## Purine nucleoside phosphorylase (PNP), Homo sapiens (entries 1 to 257 of 1289)

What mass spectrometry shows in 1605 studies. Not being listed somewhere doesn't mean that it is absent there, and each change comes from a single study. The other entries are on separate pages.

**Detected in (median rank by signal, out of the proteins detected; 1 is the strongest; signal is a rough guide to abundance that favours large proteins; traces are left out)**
OCI-AML5 cells [#64 of 5900 (1 study)]
red blood cells [#24 of 490 (9 studies, middle half 20 to 32)]
bone marrow reticulocytes [#48 of 1700 (1 study)]
reticulocytes [#40 of 1200 (1 study)]
MUTZ-3 cells [#87 of 4200 (1 study)]
mammary xenograft tumor (Homo sapiens with Mus musculus) [#140 of 8100 (1 study)]
low-density neutrophils [#88 of 3200 (1 study)]
placenta barrier model [#130 of 7000 (1 study)]
dermal lymphatic endothelial cells [#110 of 4600 (1 study)]
iPSC-derived endothelial cells [#140 of 6700 (1 study)]
THP-1 cells (Homo sapiens with Semliki Forest virus) [#120 of 4900 (1 study)]
peripheral blood leukocytes [#110 of 4100 (1 study)]
intervertebral disc [#71 of 1400 (1 study)]
jejunal mucosa [#170 of 6400 (1 study)]
SIG-M5 cells [#170 of 5800 (1 study)]
skull bone marrow [#150 of 4300 (1 study)]
blood [#74 of 950 (3 studies, 70 to 590)]
lung microvascular endothelial cells [#160 of 4600 (1 study)]
memory T cells [#180 of 5500 (1 study)]
cardiac endothelial cells [#220 of 8400 (1 study)]
pelvis [#180 of 5400 (1 study)]
platelets [#140 of 3100 (7 studies, 90 to 260)]
white blood cells [#110 of 2100 (2 studies, 88 to 140)]
naive T cells [#190 of 5400 (1 study)]
organotypic epidermis [#210 of 6700 (1 study)]
lung endothelial cells [#240 of 8500 (1 study)]
MEG-01 cells [#220 of 7300 (2 studies, 150 to 300)]
HEK293 Flp-In cells [#240 of 8400 (1 study)]
blood neutrophils [#160 of 3500 (10 studies, middle half 150 to 240)]
SK-BR-3 cells [#200 of 5600 (3 studies, 170 to 1300)]
brain microvascular endothelial cells [#190 of 4900 (5 studies, 150 to 270)]
pancreatic cancer cell lines [#160 of 3500 (1 study)]
stratum corneum [#160 of 3500 (1 study)]
SW1990 cells [#230 of 7000 (1 study)]
kidney endothelial cells [#250 of 8500 (1 study)]
PLB-985 cells [#210 of 5900 (1 study)]
hepatic progenitor cells [#160 of 3400 (1 study)]
vertebra bone marrow [#210 of 5400 (1 study)]
skin organoid epidermis [#240 of 7100 (1 study)]
NB4 cells [#200 of 4900 (2 studies, 83 to 310)]
THP-1 macrophages [#160 of 3200 (11 studies, middle half 100 to 340)]
MDA-MB-415 cells [#180 of 4000 (1 study)]
cervical squamous cell carcinoma cells [#230 of 6300 (1 study)]
jejunal enterocytes [#220 of 6200 (1 study)]
HL-60 cells [#190 of 4600 (6 studies, 48 to 370)]
CD8+ T cell clones [#150 of 2800 (1 study)]
KM12SM cells [#240 of 6700 (1 study)]
endothelial colony forming cells [#260 of 8300 (1 study)]
neutrophils [#160 of 3100 (4 studies, 94 to 200)]
brain endothelial cells [#270 of 8500 (1 study)]
liver endothelial cells [#270 of 8400 (1 study)]
HCC827 cells [#200 of 4500 (2 studies, 170 to 230)]
HCC1937 cells [#190 of 4100 (1 study)]
PSN1 cells [#290 of 8900 (1 study)]
blood outgrowth endothelial cells [#280 of 8300 (1 study)]
vertebra [#230 of 5700 (1 study)]
thrombus [#130 of 1800 (2 studies, 80 to 180)]
jejunal enteroids [#260 of 6700 (1 study)]
WaGa cells (Homo sapiens with Merkel cell polyomavirus) [#210 of 4200 (1 study)]
coronary artery endothelial cells [#200 of 3900 (4 studies, 72 to 320)]
EA.hy926 cells [#290 of 7900 (2 studies, 180 to 400)]
pelvis bone marrow [#240 of 5500 (1 study)]
blood platelets [#150 of 1900 (3 studies, 74 to 170)]
MDA-MB-231-LM2 cells [#250 of 5600 (1 study)]
bronchial epithelial cells (Homo sapiens with Severe acute respiratory syndrome coronavirus 2) [#240 of 5400 (1 study)]
lymphoma cell lines [#330 of 9100 (1 study)]
retina [#220 of 4100 (2 studies, 200 to 240)]
MDA-MB-468 cells [#260 of 5600 (5 studies, 170 to 350)]
aortic endothelial cells [#270 of 6100 (2 studies, 230 to 310)]
imBMEP-A cells [#210 of 3500 (1 study)]
ACH-3P cells [#180 of 2600 (1 study)]
AML blasts [#260 of 5800 (2 studies, 180 to 350)]
Ramos cells [#240 of 4500 (5 studies, 180 to 350)]
skin epidermis [#54 of 240 (1 study)]
OV81.2 cells [#300 of 7200 (1 study)]
peripheral blood leukemia cells [#260 of 5600 (3 studies, 240 to 380)]
bronchial epithelial cells (Homo sapiens with Severe acute respiratory syndrome-related coronavirus) [#260 of 5400 (1 study)]
kidney [#180 of 2700 (10 studies, middle half 130 to 300)]
prostate tumor orthograft (Homo sapiens with Mus musculus) [#190 of 3000 (1 study)]
tubulointerstitium [#130 of 1300 (1 study)]
bone marrow leukemic blasts [#170 of 2200 (1 study)]
kidney tubulointerstitium [#300 of 6800 (1 study)]
HUVEC [#290 of 6000 (7 studies, 23 to 400)]
intestinal organoid monolayers (Homo sapiens with microbial community) [#300 of 6300 (1 study)]
anterior lens capsule [#280 of 5500 (1 study)]
leukemic stem/progenitor cells [#330 of 7800 (1 study)]
ChiPS4 cells [#240 of 3900 (1 study)]
placenta [#150 of 1600 (3 studies, 110 to 270)]
seminal plasma [#110 of 780 (1 study)]
THP-1 cells (Homo sapiens with Mycobacterium marinum) [#220 of 3100 (1 study)]
PeTa cells [#240 of 3700 (1 study)]
ML-2 cells [#300 of 5800 (1 study)]
mural thrombus [#160 of 1700 (1 study)]
OSU-CLL cells [#120 of 840 (1 study)]
monocytes (Homo sapiens with Zika virus) [#220 of 2800 (1 study)]
HEK293T cells (Homo sapiens with Severe acute respiratory syndrome coronavirus 2) [#300 of 5200 (1 study)]
U937 cells [#300 of 5400 (6 studies, 71 to 480)]
BT40 cells [#280 of 4600 (1 study)]
SW1463 cells [#380 of 8600 (1 study)]
LS180 cells [#440 of 11000 (1 study)]
wound fluid [#120 of 750 (1 study)]
DU145 cells [#340 of 6200 (2 studies, 330 to 340)]
umbilical vein endothelial cells [#280 of 4100 (6 studies, 140 to 690)]
Jurkat cells [#320 of 5600 (19 studies, middle half 250 to 410)]
LS1034 cells [#380 of 7900 (1 study)]
Panc 10.05 cells [#320 of 5500 (1 study)]
GP2d cells [#340 of 6200 (1 study)]
pancreatic ductal adenocarcinoma xenograft (Homo sapiens with Mus musculus) [#230 of 2800 (1 study)]
SET-2 cells [#340 of 5900 (1 study)]
MV4-11 cells [#360 of 6300 (6 studies, 81 to 400)]
HFFF2 cells (Homo sapiens with Human betaherpesvirus 5) [#370 of 6800 (1 study)]
CD4+CCR6+ T cells [#320 of 5000 (1 study)]
bile [#200 of 2000 (2 studies, 90 to 320)]
Flp-In 293 cells [#400 of 7700 (1 study)]
OCI-AML2 cells [#330 of 5200 (2 studies, 300 to 370)]
LM3 cells [#340 of 5300 (1 study)]
OVCAR-8 cells [#360 of 6000 (3 studies, 190 to 690)]
infected red blood cells (Plasmodium falciparum with Homo sapiens) [#200 of 1900 (1 study)]
kidney cortex [#320 of 4600 (2 studies, 190 to 440)]
TEX cells [#380 of 6800 (1 study)]
MKL-1 cells (Homo sapiens with Merkel cell polyomavirus) [#290 of 3900 (1 study)]
MOLM-13 cells [#330 of 4800 (4 studies, 280 to 420)]
intervertebral disc (Homo sapiens with Mycobacterium tuberculosis) [#180 of 1400 (1 study)]
lymph node perfusate [#180 of 1500 (1 study)]
NCI-H2030 cells [#360 of 5600 (2 studies, 270 to 440)]
skull [#310 of 4200 (2 studies, 210 to 400)]
MM6 cells [#370 of 5900 (1 study)]
SCaBER cells [#350 of 5400 (1 study)]
OPM-2 cells [#430 of 8100 (1 study)]
Mono-Mac-6 cells [#370 of 6000 (1 study)]
UT-7 cells [#370 of 5900 (1 study)]
umbilical cord blood [#230 of 2200 (1 study)]
HPAF-II cells [#250 of 2700 (3 studies, 110 to 310)]
NALM-6 cells [#440 of 8100 (1 study)]
A1847 cells [#320 of 4400 (1 study)]
1321N1 cells [#510 of 11000 (1 study)]
KM12C cells [#410 of 6800 (1 study)]
internal thoracic artery endothelial cells [#270 of 3000 (1 study)]
AGS cells [#360 of 5300 (3 studies, 270 to 640)]
HEK293A cells [#330 of 4400 (1 study)]
THP-1 macrophages (Homo sapiens with Vaccinia virus) [#430 of 7200 (1 study)]
low-grade serous ovarian cancer cells [#300 of 3400 (1 study)]
colorectal cancer organoids [#350 of 4600 (4 studies, 190 to 720)]
HEL92.1.7 cells [#390 of 5800 (1 study)]
intestinal epithelial cell monolayers [#380 of 5500 (1 study)]
EOL-1 cells [#400 of 5900 (1 study)]
T cells [#320 of 3700 (7 studies, 120 to 760)]
B-ALL cells [#230 of 1800 (1 study)]
OE19 cells [#300 of 3200 (1 study)]
DAOY cells [#410 of 5900 (2 studies, 380 to 450)]
osteosarcoma cells [#450 of 7100 (1 study)]
pluripotent stem cells [#400 of 5600 (1 study)]
vertebral bone marrow [#150 of 760 (1 study)]
SK-N-BE(2)-C cells [#370 of 4700 (1 study)]
SK-N-BE(2) cells [#440 of 6600 (2 studies, 350 to 530)]
LP-1 cells [#490 of 8100 (1 study)]
monocyte-derived mature dendritic cells [#340 of 3900 (1 study)]
tumor pericytes [#410 of 5600 (1 study)]
LPS141 cells [#450 of 6600 (1 study)]
mobilized peripheral blood CD34+ cells [#500 of 8300 (1 study)]
T-REx-293 cells [#460 of 7100 (2 studies, 360 to 560)]
surgical drain fluid [#230 of 1700 (1 study)]
JeKo-1 cells [#410 of 5500 (1 study)]
BxPC-3 cells [#300 of 2800 (4 studies, 200 to 440)]
THP-1 cells [#380 of 4400 (18 studies, middle half 260 to 470)]
monocyte-derived mature dendritic cells (Homo sapiens with Human alphaherpesvirus 1) [#360 of 3900 (1 study)]
leukocytes [#170 of 880 (1 study)]
head and neck squamous cell carcinoma tumor [#550 of 9200 (1 study)]
endothelial cells [#300 of 2700 (2 studies, 270 to 320)]
SK-MEL-147 cells [#510 of 8000 (1 study)]
monocyte-derived mature dendritic cells (Homo sapiens with Human alphaherpesvirus 2) [#360 of 3900 (1 study)]
PC-3 cells [#440 of 5800 (10 studies, middle half 350 to 630)]
Ewing sarcoma cells [#500 of 7300 (1 study)]
OECM-1 cells [#480 of 6700 (1 study)]
OE33 cells [#390 of 4600 (2 studies, 290 to 500)]
MFM223 and MDA-MB-231 cells [#490 of 6900 (1 study)]
peripheral blood AML blasts [#440 of 5500 (1 study)]
CCRF-CEM cells [#360 of 3600 (1 study)]
HMy2.C1R cells [#520 of 7700 (1 study)]
HBEC3-KT cells [#400 of 4600 (1 study)]
IGROV1 cells [#430 of 5200 (1 study)]
enteroids [#470 of 6300 (1 study)]
MOLT-16 cells [#340 of 3400 (1 study)]
KG-1a cells [#460 of 6000 (1 study)]
medulloblastoma tumor [#550 of 8300 (1 study)]
activated CD4+ T cells [#360 of 3400 (1 study)]
RKO cells [#440 of 5200 (9 studies, middle half 370 to 480)]
HMEC-1 cells [#350 of 3300 (1 study)]
epidermis of skin equivalent [#370 of 3700 (1 study)]
HSB-2 cells [#350 of 3300 (1 study)]
iPSC-derived macrophages [#410 of 4500 (4 studies, 230 to 850)]
trophectoderm-like cells [#570 of 8600 (1 study)]
acute myeloid leukemia cells [#400 of 4300 (1 study)]
mature monocyte-derived dendritic cells (Homo sapiens with human herpesvirus 2) [#380 of 3800 (1 study)]
cultured cancer cells [#560 of 8300 (1 study)]
peripheral blood mononuclear cells [#480 of 5900 (5 studies, 200 to 930)]
Huh1 cells [#480 of 5900 (2 studies, 390 to 570)]
conventional CD4+ T cells [#340 of 3000 (1 study)]
mature monocyte-derived dendritic cells (Homo sapiens with human herpesvirus 1) [#390 of 3800 (1 study)]
SUM159PT cells [#470 of 5600 (5 studies, 410 to 1100)]
NCI-H660 cells [#610 of 9500 (1 study)]
epithelial cells [#340 of 2900 (1 study)]
N/TERT keratinocytes [#430 of 4700 (1 study)]
ABC-1 cells [#370 of 3300 (1 study)]
A549 cells (Homo sapiens with Influenza A virus) [#540 of 7100 (4 studies, 430 to 1700)]
intermediate monocytes [#410 of 4100 (1 study)]
epidermis [#240 of 1400 (4 studies, 77 to 470)]
lung adenocarcinoma cells [#480 of 5600 (3 studies, 390 to 740)]
paraganglioma [#380 of 3500 (1 study)]
BT-474 cells [#490 of 5800 (4 studies, 190 to 630)]
SK-N-BE(2) cells (Homo sapiens with Human alphaherpesvirus 3) [#480 of 5600 (1 study)]
MIA PaCa-2 cells [#460 of 5100 (13 studies, middle half 410 to 660)]
SKOV3-IP1 cells [#510 of 6300 (1 study)]
CD8+ T cells [#320 of 2400 (4 studies, 220 to 550)]
MKN cells [#310 of 2200 (1 study)]
DKFZ-BT40 cells [#490 of 5600 (1 study)]
hematopoietic stem cells [#380 of 3500 (1 study)]
induced regulatory T cells [#390 of 3500 (1 study)]
AML cells [#510 of 6000 (3 studies, 310 to 520)]
prostate cancer cells [#550 of 7100 (3 studies, 510 to 1400)]
CD34+ hematopoietic stem/progenitor cells [#550 of 7000 (1 study)]
ME-1 cells [#500 of 5800 (1 study)]
HEK293T cells [#480 of 5300 (46 studies, middle half 370 to 700)]
SKM-1 cells [#510 of 6000 (1 study)]
Merkel cell carcinoma xenograft tumor (Homo sapiens with Mus musculus) [#680 of 11000 (1 study)]
cerebral thrombus [#150 of 530 (1 study)]
hepatocyte-like cells [#380 of 3300 (1 study)]
SK-OV-3 cells [#390 of 3400 (6 studies, 80 to 1500)]
tumor-associated macrophages [#450 of 4700 (2 studies)]
monocyte-derived macrophages [#410 of 3900 (10 studies, middle half 360 to 600)]
A549 cells (Homo sapiens with Influenza B virus) [#490 of 5300 (1 study)]
meninges [#350 of 2800 (2 studies, 350 to 360)]
EGI-1 cells [#510 of 5800 (1 study)]
NUGC cells [#320 of 2200 (1 study)]
OVCAR-3 cells [#580 of 7300 (3 studies, 340 to 880)]
kidney tubular epithelial cells [#650 of 9200 (1 study)]
CD3+ T cells [#380 of 3100 (1 study)]
NCI-H1568 cells [#580 of 7200 (1 study)]
NIH:OVCAR-3 cells [#480 of 4900 (1 study)]
HPNE cells [#480 of 4900 (1 study)]
pancreatic duct-like organoids [#490 of 5200 (2 studies, 450 to 540)]
saliva [#190 of 770 (9 studies, middle half 160 to 240)]
RPE1 cells [#380 of 3000 (5 studies, 340 to 1200)]
Calu-3 cells (Homo sapiens with Severe acute respiratory syndrome coronavirus 2) [#590 of 7400 (4 studies, 260 to 1300)]
macrophages [#410 of 3600 (2 studies, 330 to 490)]
patient-derived tumoroids [#560 of 6600 (1 study)]
PL-21 cells [#530 of 5700 (1 study)]
sputum [#220 of 960 (5 studies, 180 to 530)]
drain fluid [#270 of 1500 (1 study)]
microglia [#590 of 7200 (1 study)]
SaOS-2 cells [#580 of 7000 (1 study)]
KBM-7 cells [#610 of 7500 (1 study)]
NCI-H1975 cells [#520 of 5500 (2 studies, 330 to 710)]
liver metastasis [#590 of 7000 (1 study)]
vagina (microbial community with Homo sapiens) [#160 of 520 (1 study)]
osteoblasts [#590 of 7100 (1 study)]
RERF-LC-KJ cells [#400 of 3300 (1 study)]